# KIF1A (Kinesin family member 1A) in Chlorocebus sabaeus

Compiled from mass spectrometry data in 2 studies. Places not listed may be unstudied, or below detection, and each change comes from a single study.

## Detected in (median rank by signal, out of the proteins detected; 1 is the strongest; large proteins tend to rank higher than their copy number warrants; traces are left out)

COS-7 cells — no. 2500 of 7900 (1 study)
Vero E6 cells — no. 2600 of 4000 (1 study)
Vero E6 cells (Chlorocebus sabaeus with Severe acute respiratory syndrome coronavirus 2) — no. 2900 of 4300 (1 study)